== Palmd, Palmdelphin in Mus musculus [Q9JHU2] ==

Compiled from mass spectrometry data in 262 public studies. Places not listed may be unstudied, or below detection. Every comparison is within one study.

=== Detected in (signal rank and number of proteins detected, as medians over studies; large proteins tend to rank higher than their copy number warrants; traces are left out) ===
visceral adipose tissue: no. 690 of 6300 (2 studies, 370 to 1000)
brain endothelial cells: no. 540 of 3100 (7 studies, 300 to 1100)
olfactory bulb: no. 590 of 3600 (1 study)
gonadal adipose tissue: no. 930 of 6400 (1 study)
epididymal white adipose tissue: no. 840 of 4800 (5 studies, 500 to 1100)
glomerular endothelial cells: no. 800 of 4000 (1 study)
left ventricle: no. 930 of 4700 (6 studies, 590 to 1500)
subcutaneous adipose tissue: no. 1100 of 6200 (2 studies, 950 to 1300)
kidney glomerulus: no. 1400 of 8800 (1 study)
sublingual gland: no. 940 of 3900 (1 study)
right ventricle: no. 1100 of 4800 (4 studies, 1000 to 1100)
heart: no. 950 of 3700 (32 studies, middle half 690 to 1100)
submandibular gland: no. 970 of 3900 (1 study)
heart infarct border zone: no. 950 of 2900 (1 study)
subcutaneous white adipose tissue: no. 1400 of 6100 (3 studies, 1100 to 1600)
heart left ventricle: no. 920 of 2500 (6 studies, 650 to 1700)
left atrium: no. 1400 of 5300 (2 studies, 1200 to 1500)
heart endothelial cells: no. 540 of 820 (1 study)
paw skin: no. 1600 of 6900 (2 studies, 1500 to 1800)
gonadal white adipocytes: no. 1700 of 7600 (1 study)
right atrium: no. 1500 of 5500 (2 studies, 1200 to 1800)
glomerulus: no. 1600 of 6200 (4 studies, 740 to 2600)
cardiomyocytes: no. 1600 of 5800 (2 studies, 1000 to 2100)
adipose tissue: no. 1700 of 6500 (1 study)
soleus muscle: no. 1400 of 4500 (6 studies, 590 to 2300)
pancreatic cancer cells: no. 1800 of 7100 (1 study)
brown adipose tissue: no. 1500 of 4700 (7 studies, 780 to 1700)
forebrain: no. 1900 of 7600 (1 study)
primary hepatocytes: no. 1600 of 4900 (2 studies, 1100 to 2100)
sciatic nerve: no. 1900 of 6400 (5 studies, 1400 to 2200)
diaphragm: no. 1900 of 6100 (1 study)
aortic root: no. 1200 of 2400 (1 study)
reprogrammed hepatocytes: no. 1600 of 3800 (1 study)
cardiac endothelial cells: no. 1200 of 2100 (1 study)
Hepa 1-6 cells: no. 2100 of 6100 (2 studies, 1100 to 3100)
dorsal root ganglion: no. 2500 of 7900 (3 studies, 1300 to 3000)
muscle-tendon junction: no. 1600 of 3400 (1 study)
aorta: no. 2000 of 4800 (1 study)
glomeruli: no. 2800 of 9700 (1 study)
skeletal muscle: no. 1800 of 3800 (5 studies, 1400 to 2300)
cortical GFP-negative cells: no. 2000 of 4700 (1 study)
tendon: no. 1700 of 3000 (2 studies, 1200 to 2100)
skin: no. 2300 of 5400 (2 studies, 1600 to 3000)
muscle: no. 1900 of 3500 (2 studies, 1800 to 2000)
liver: no. 2300 of 5200 (60 studies, middle half 1800 to 2600)
dentate gyrus: no. 2200 of 4700 (1 study)
lung: no. 2500 of 5800 (17 studies, middle half 1700 to 3000)
cerebral cortex: no. 2800 of 6800 (7 studies, 2200 to 3900)
lung adenocarcinoma cells: no. 2600 of 5500 (1 study)
prefrontal cortex: no. 2700 of 6200 (3 studies, 2400 to 3200)
hepatocytes: no. 2500 of 5300 (4 studies, 430 to 3500)
hepatoma cells: no. 3200 of 8600 (1 study)
cultured hippocampal neurons: no. 2300 of 4400 (1 study)
embryonic cerebral cortex: no. 2800 of 6200 (2 studies, 1800 to 3800)
hippocampus: no. 2600 of 5300 (22 studies, middle half 2200 to 3500)
AML12 cells: no. 2400 of 4100 (3 studies, 2300 to 2900)
cardiac outflow tract: no. 2900 of 6200 (1 study)
pancreatic islets: no. 3200 of 7000 (2 studies, 3000 to 3500)
iKras PDAC cells: no. 2900 of 5100 (1 study)
muscle stem cells: no. 3200 of 5900 (2 studies, 2000 to 4400)
mammary xenograft tumor (Homo sapiens with Mus musculus): no. 3800 of 8100 (1 study)
nucleus accumbens: no. 3100 of 5400 (1 study)
brain: no. 3400 of 6000 (18 studies, middle half 2700 to 4100)
cortical neurons: no. 3300 of 5500 (3 studies, 1400 to 3300)
midbrain: no. 3200 of 5100 (1 study)
hippocampal neurons: no. 3800 of 7300 (2 studies, 3200 to 4500)
thoracic aorta: no. 4000 of 7900 (1 study)
frontal cortex: no. 3300 of 5400 (2 studies, 2300 to 4400)
spinal cord: no. 3400 of 5400 (2 studies, 2300 to 4500)
retina: no. 3900 of 6900 (2 studies, 3500 to 4200)
striatum: no. 3500 of 5700 (5 studies, 3000 to 4100)
spinal cord stem cell cultures: no. 4200 of 7700 (1 study)
cerebellum: no. 4000 of 6500 (2 studies, 3900 to 4100)
stomach: no. 4400 of 7700 (2 studies, 3700 to 5000)
spinal cord neural stem cells: no. 3600 of 5400 (1 study)
astrocytes: no. 4000 of 6200 (1 study)
fibroblasts: no. 4600 of 7900 (1 study)
hypothalamus: no. 4100 of 6300 (3 studies, 3600 to 4300)
femur: no. 4100 of 6200 (1 study)
colon: no. 4300 of 6600 (2 studies, 1700 to 6900)
large intestine: no. 4600 of 7300 (1 study)
neuroblastoma tumor: no. 5400 of 8200 (2 studies, 4100 to 6600)

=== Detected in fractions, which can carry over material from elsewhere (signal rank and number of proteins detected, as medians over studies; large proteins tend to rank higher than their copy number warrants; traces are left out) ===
brain microvessels, microvascular fragments: no. 660 of 9100 (1 study)
heart, membranes: no. 620 of 4900 (1 study)
iKras PDAC cells, OOPS organic phase: no. 630 of 2600 (1 study)
liver, mitochondria: no. 560 of 2000 (1 study)
iKras PDAC cells, RNA-bound proteins (OOPS interface): no. 620 of 2200 (1 study)
liver, post-nuclear supernatant: no. 1100 of 3800 (1 study)
heart left ventricle, soluble fraction: no. 1400 of 5500 (1 study)

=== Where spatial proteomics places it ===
cytoplasm: liver

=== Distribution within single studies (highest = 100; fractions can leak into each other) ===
glomerular endothelial cells 100
hippocampus 100, cerebral cortex 72, cerebellum 44
liver 100, brain 64, kidney 50
gonadal adipose tissue 100, heart 92, subcutaneous white adipose tissue 76, liver 43, down to spleen 5
sciatic nerve 100, paw skin 82, dorsal root ganglion 43, dorsal spinal cord 15

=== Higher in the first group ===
secreted proteins in concentrated culture supernatant of mouse 9091 pancreatic cancer cells | trametinib plus nintedanib (3 days) vs untreated | 1.7-fold (n=3)
brain of C57BL/6J mice | 4 weeks vs 1 week of age | 1.7-fold (n=9)
brown adipose tissue of mice | 12 weeks high-fat diet vs chow diet, in wild type | 1.3-fold (n=4)
inguinal white adipose tissue of adult male C57BL/6J mice | high-fat diet-induced obesity vs chow-fed control | 3.2-fold (n=5)
quiescent primary lung fibroblasts from mice, grown to confluence in culture | 32 °C vs 37 °C, both in 350 mOsm/l medium | 1.5-fold (n=2)
neocortex lysate of CD-1 mice | E15.5 vs E14 | 1.8-fold (n=3)
subcutaneous white adipose tissue of adult male C57BL/6 mice | high-fat diet vs control diet | 2.3-fold (n=6)

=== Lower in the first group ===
epididymal visceral white adipose tissue of mice | 8 weeks high-fat diet vs 8 weeks regular chow | 8.4-fold (n=5)
epididymal visceral white adipose tissue of mice | 4 weeks high-fat diet then 4 weeks chow vs 8 weeks regular chow | 6-fold (n=5)
medium conditioned for 24 h by gonadal white adipose tissue adipocytes from high-fat-diet-fed mice | medium from Atg7 knockout adipocytes vs medium from wild type adipocytes, both on high-fat diet | 2.8-fold (n=4)
heart tissue of mice | heterozygous Chchd10 mutant knock-in vs wild type | 1.8-fold (n=4)
heart of young mice | cardiac-specific Cox10 knockout vs wild type | 1.4-fold (n=5)
mouse Hepa1-6 hepatoma cells | 6-AN/Cys@ZIF-8 (24 h) vs untreated | 2.2-fold (n=4)
RNA-crosslinked protein interface fraction (OOPS) of mouse iKras pancreatic ductal adenocarcinoma cells | Kras G12D induction (doxycycline 24 h) vs uninduced | 3.3-fold (n=6)
organic phase (non-RNA-bound) protein fraction (OOPS) of mouse iKras pancreatic ductal adenocarcinoma cells | Kras G12D induction (doxycycline 24 h) vs uninduced | 2.2-fold (n=8)
cultured mouse keratinocytes co-cultured with dermal fibroblasts | Foxn1 overexpression vs GFP control, both in hypoxia | 2.1-fold
primary hepatocytes isolated from liver of adult male C57BL/6NTac mice and 2D-cultured vs liver of adult male C57BL/6NTac mice | 24 h 2D culture of primary hepatocytes vs whole liver | 3.7-fold (n=8)

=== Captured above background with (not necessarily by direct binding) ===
biotin-phenol proximity-labeled streptavidin pull-downs from AAV-infected primary mouse cortical neurons | APEX2-CDK3 proximity labeling vs control AAV | 5.1-fold (n=3)
streptavidin pull-downs from L3-L5 dorsal root ganglia of adult mice fed biotin water | Advillin-Cre TurboID vs Cre-negative control, both given biotin water | 5.8-fold (n=8)
streptavidin pull-downs from medial forebrain bundle of adult mice with APEX2 expressed in dopaminergic neurons | APEX2 labeling vs APEX2-negative control | quantified only in MFB APEX2 (n=4)
streptavidin pull-downs from striatum of adult mice with APEX2 expressed in dopaminergic neurons | APEX2 labeling vs APEX2-negative control | quantified only in Str APEX2 (n=4)
streptavidin pull-downs from ventral midbrain of adult mice with APEX2 expressed in dopaminergic neurons | APEX2 labeling vs APEX2-negative control | quantified only in VM APEX2 (n=4)

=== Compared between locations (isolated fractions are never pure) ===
Mus musculus | isolated brain endothelial cells vs full brain tissue | 18-fold higher (n=4)
Mus musculus | dorsal spinal cord vs dorsal root ganglia | 2.9-fold lower (n=6)
Mus musculus nuclear extract | kidney vs liver, ZT4 | 6-fold lower (n=3)
Mus musculus nuclear extract | kidney vs liver, ZT7 | 5.9-fold lower (n=3)
Mus musculus nuclear extract | kidney vs liver, ZT10 | 9.1-fold lower (n=3)
heart tissue of mice | left atrium vs left ventricle | 1.6-fold lower (n=3)
Mus musculus | liver vs brain | 1.5-fold higher (n=2)
Mus musculus | mesangial cells vs endothelial cells | quantified only in endothelial (n=5)
Mus musculus | podocytes vs endothelial cells | 21-fold lower (n=5)

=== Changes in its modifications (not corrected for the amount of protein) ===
S252 phosphorylation (Q9JHU2): hearts of 15-week-old male FVB mice | ErbB2 knock-in with ERRα knockout vs wild type | 2.6-fold higher (n=5)
S252 phosphorylation (Q9JHU2): quiescent primary lung fibroblasts from mice, grown to confluence in culture | 450 mOsm/l medium vs 350 mOsm/l control, both at 37 °C | 1.9-fold higher (n=2)
S252 phosphorylation (Q9JHU2): quiescent primary lung fibroblasts from mice, grown to confluence in culture | 32 °C vs 37 °C, both in 350 mOsm/l medium | 2.8-fold higher (n=2)
S278 phosphorylation (Q9JHU2): cultured hippocampal neurons from mouse embryos (DIV21) | high KCl (56 mM, 5 min) vs low KCl (5.6 mM, 5 min) | 2-fold lower (n=4)
S278 phosphorylation (Q9JHU2): liver of mice | long-acting glucagon analogue vs vehicle, chow diet | 1.6-fold lower (n=4)
S278 phosphorylation (Q9JHU2): quiescent primary lung fibroblasts from mice, grown to confluence in culture | 32 °C vs 37 °C, both in 350 mOsm/l medium | 1.4-fold higher (n=2)
S321 phosphorylation (Q9JHU2): liver of mice | long-acting glucagon analogue vs vehicle, chow diet | 1.8-fold lower (n=4)
S370 phosphorylation (Q9JHU2): liver of mice | long-acting glucagon analogue vs vehicle, chow diet | 2-fold lower (n=4)
S370 and/or S375 phosphorylation (Q9JHU2): hearts of 15-week-old male FVB mice | ErbB2 knock-in with ERRα knockout vs wild type | 3.3-fold lower (n=5)
S370 and/or S375 phosphorylation (Q9JHU2): quiescent primary lung fibroblasts from mice, grown to confluence in culture | 32 °C vs 37 °C, both in 350 mOsm/l medium | 1.8-fold higher (n=2)
S375 phosphorylation (Q9JHU2): liver of mice | long-acting glucagon analogue vs vehicle, chow diet | 2-fold lower (n=4)
S384 phosphorylation (Q9JHU2): mouse mammary tumour cells with a conditional p38a (Mapk14) allele, SILAC-labelled cultures, phosphopeptide-enriched | p38a deletion (4-hydroxytamoxifen) vs ethanol vehicle | 1.8-fold higher (n=7)
S385 phosphorylation (Q9JHU2): quiescent primary lung fibroblasts from mice, grown to confluence in culture | 32 °C vs 37 °C, both in 350 mOsm/l medium | 2.3-fold higher (n=2)
S503 phosphorylation (Q9JHU2): hippocampus of 4-week-old mice | TrkC D240A;D242A knock-in vs wild type | 1.4-fold higher (n=4)
S515 phosphorylation (Q9JHU2): cortex of 4-6 week-old mice | TrkC D240A;D242A knock-in vs wild type | 1.6-fold higher (n=4)
S515 phosphorylation (Q9JHU2): hippocampus of 4-week-old mice | TrkC D240A;D242A knock-in vs wild type | 1.3-fold higher (n=4)
T270 phosphorylation (Q9JHU2): hearts of 15-week-old male FVB mice | ErbB2 knock-in with ERRα knockout vs wild type | 3.1-fold higher (n=5)
T270 phosphorylation (Q9JHU2): quiescent primary lung fibroblasts from mice, grown to confluence in culture | 32 °C vs 37 °C, both in 350 mOsm/l medium | 1.7-fold higher (n=2)